## Plasmodium berghei PBANKA_1018600 – 60S ribosomal protein L21, putative

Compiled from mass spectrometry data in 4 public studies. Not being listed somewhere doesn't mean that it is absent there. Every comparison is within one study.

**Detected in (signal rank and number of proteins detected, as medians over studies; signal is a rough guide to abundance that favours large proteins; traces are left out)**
• zygotes — #330 of 1200 (1 study)
• schizonts — #550 of 1800 (1 study)
• salivary gland (Anopheles gambiae with Plasmodium berghei) — #1100 of 3000 (1 study)

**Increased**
• salivary glands of adult female Anopheles gambiae mosquitoes | Plasmodium berghei infection vs uninfected | quantified only in P. berghei infected (n=3)

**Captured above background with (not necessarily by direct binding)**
• anti-RFP pull-downs from Plasmodium berghei ANKA schizonts | mCherry-PP1c pull-down vs wild-type control pull-down | 3.4× (n=5)